**Homo sapiens ADGRA2 (Adhesion G protein-coupled receptor A2)**

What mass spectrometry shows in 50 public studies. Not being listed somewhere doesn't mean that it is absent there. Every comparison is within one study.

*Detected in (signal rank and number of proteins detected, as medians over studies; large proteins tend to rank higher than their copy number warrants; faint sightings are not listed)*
• iPSC-derived endothelial cells	rank 970 of 6700 (1 study)
• lentoid bodies	rank 1400 of 8700 (1 study)
• mesangial cells	rank 2300 of 6800 (1 study)
• iPSC-derived cardioids	rank 2100 of 4600 (1 study)
• foreskin fibroblasts	rank 2900 of 7200 (1 study)
• dermal fibroblasts	rank 2700 of 6100 (2 studies, 2200 to 3100)
• pancreatic tumor	rank 3100 of 7600 (1 study)
• HFFF-TERT fibroblasts (Homo sapiens with human cytomegalovirus)	rank 2900 of 5800 (1 study)
• ovarian tumor	rank 3100 of 6400 (1 study)
• U937 cells	rank 2700 of 4900 (3 studies, 2600 to 3200)
• fibroblasts	rank 3200 of 6000 (2 studies, 2200 to 4300)
• iPSC-derived cardiomyocytes	rank 3500 of 6500 (1 study)
• HUVEC	rank 4400 of 8500 (1 study)
• skin fibroblasts	rank 4200 of 7300 (2 studies, 3000 to 5300)
• SH-SY5Y cells	rank 4300 of 7700 (2 studies, 2900 to 5700)
• breast	rank 4200 of 7300 (1 study)
• WM239A cells	rank 4200 of 7200 (1 study)
• midbrain organoids	rank 3900 of 6300 (1 study)
• embryoid bodies	rank 4300 of 7200 (1 study)
• fibroblasts (Homo sapiens with Murine respirovirus)	rank 4300 of 7300 (1 study)
• thoracic aorta	rank 4200 of 6800 (1 study)
• MV4-11 cells	rank 4700 of 7400 (1 study)
• HT-29 cells	rank 4700 of 6800 (1 study)
• lung	rank 6000 of 9800 (2 studies, 5500 to 6400)

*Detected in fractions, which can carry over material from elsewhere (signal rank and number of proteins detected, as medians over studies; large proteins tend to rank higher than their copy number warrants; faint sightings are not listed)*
• HFFF-TERT fibroblasts, cell surface	rank 210 of 1900 (2 studies, 200 to 210)

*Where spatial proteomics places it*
• plasma membrane	HFFF2 cells, THP-1 cells

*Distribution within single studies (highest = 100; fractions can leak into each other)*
• foreskin fibroblasts 100, induced pluripotent stem cells 58, embryoid bodies 46

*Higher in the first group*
• doxycycline-induced EWSR1-FLI1 knockdown vs untreated — human A673 Ewing sarcoma cells with doxycycline-inducible EWSR1-FLI1 shRNA — 1.7× (n=3)
• osteogenic induction for 14 days vs growth medium (day 0), control shRNA cells — human ASC/TERT1 adipose-derived mesenchymal stem cells carrying a control shRNA vector — 1.8× (n=3)
• development group (neonates and infants) vs children and adults — brain microvessels isolated from post-mortem human cortex — 2× (n=10)
• serum starvation (0.01% FBS, 1 day) vs complete medium — proliferative early-passage human IMR90 lung fibroblasts — 2× (n=3)
• day 60 vs day 5 of maturation, wild type — human iPSC-derived cardiomyocytes — quantified only in WT day 60 flat (n=3)
• day 34 vs day 22 of differentiation — kidney organoids differentiated from human induced pluripotent stem cells — 5.8× (n=3)
• doxycycline-induced EWSR1-FLI1 knockdown vs untreated — human POE Ewing sarcoma cells with doxycycline-inducible EWSR1-FLI1 shRNA — 1.6× (n=3)
• differentiation for 10 days vs undifferentiated, wild type — human SH-SY5Y neuroblastoma cells — 1.5× (n=3)
• prostratin vs untreated — human U1 promonocytic cells latently infected with HIV-1 — 2.3× (n=3)
• DON vs untreated — human U1 promonocytic cells latently infected with HIV-1 — 2.2× (n=3)
• DON plus prostratin vs untreated — human U1 promonocytic cells latently infected with HIV-1 — 1.6× (n=3)
• DON vs untreated — human U937 promonocytic cells — 1.9× (n=3)
• DON plus prostratin vs untreated — human U937 promonocytic cells — 1.9× (n=3)

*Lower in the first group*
• adrenocortical tumour vs normal adrenal tissue — adrenal gland tissue from children — 1.7× (n=32)
• triple-negative breast tumor vs matched adjacent non-tumor tissue — surgically resected breast tissue from patients with triple-negative breast cancer — 3.5× (n=9)
• rosiglitazone vs solvent control — adipocytes differentiated in culture from stromal vascular fraction cells of human subcutaneous adipose tissue — 1.7× (n=7)
• HCMV infection (72 h) vs mock, in wild-type cells — human HFF-1 foreskin fibroblasts — 4.4× (n=4)
• vaccinia virus infection (18 h) vs mock — human HFFF-TERT fibroblasts, cell-surface glycoprotein enrichment — 1.6× (n=2)
• Inflachromene (5 days) vs untreated — proliferative early-passage human IMR90 lung fibroblasts — 2.7× (n=3)
• iPSC 201B7 vs parental dermal fibroblasts — human induced pluripotent stem cells 201B7 vs human dermal fibroblasts HDF1388 in culture — quantified only in Fibroblasts (n=3)
• 10 µM TCBPS vs DMSO (8 days) — in vitro differentiated human SGBS adipocytes — 1.6× (n=4)
• reconditioning with whole blood vs decellularized — tissue-engineered human veins — 1.4× (n=15)

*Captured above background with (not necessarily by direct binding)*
• TYK2-TurboID vs TurboID-GFP-NES, no IFN-α2 — streptavidin pull-downs of biotinylated proteins from human MRC-5/hTERT lung fibroblasts expressing TurboID fusions — 7.2× (n=3)
• TYK2-TurboID vs TurboID-GFP-NES, both with IFN-α2 for 20 min — streptavidin pull-downs of biotinylated proteins from human MRC-5/hTERT lung fibroblasts expressing TurboID fusions — 12× (n=3)
• TYK2-TurboID vs TurboID-GFP-NES, both with IFN-α2 for 120 min — streptavidin pull-downs of biotinylated proteins from human MRC-5/hTERT lung fibroblasts expressing TurboID fusions — 6.3× (n=3)

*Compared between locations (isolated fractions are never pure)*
• blood outgrowth endothelial cells vs umbilical vein endothelial cells, both untreated — Homo sapiens — 5.9× lower (n=3)
• fibroblasts vs iPSCs — Homo sapiens — 1.7× higher (n=3)
• nuclear vs cytoplasmic fraction, mock-infected — Homo sapiens foreskin fibroblasts — 1.6× higher (n=3)
• extracellular vesicles vs whole cell lysate — Homo sapiens trophectoderm stem cells — quantified only in EVs (n=6)

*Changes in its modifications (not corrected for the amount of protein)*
• S1221 phosphorylation (Q96PE1): 10% serum (10 min) vs untreated — human cardiac myocytes (HCM) in culture — 19× lower (n=4)
• S1294 phosphorylation (Q96PE1): 10% serum (10 min) vs untreated — human cardiac myocytes (HCM) in culture — 1.9× higher (n=4)
• S1334 phosphorylation (Q96PE1): 10% serum (10 min) vs untreated — human cardiac myocytes (HCM) in culture — 4.1× lower (n=4)
• S963 and/or S966 phosphorylation (Q96PE1): insulin (10 nM, 15 min) vs unstimulated — human SH-SY5Y neuroblastoma cells, serum-starved for 4 h — 1.5× lower (n=5)
• S982 phosphorylation (Q96PE1): 10% serum (10 min) vs untreated — human cardiac myocytes (HCM) in culture — 2.1× lower (n=4)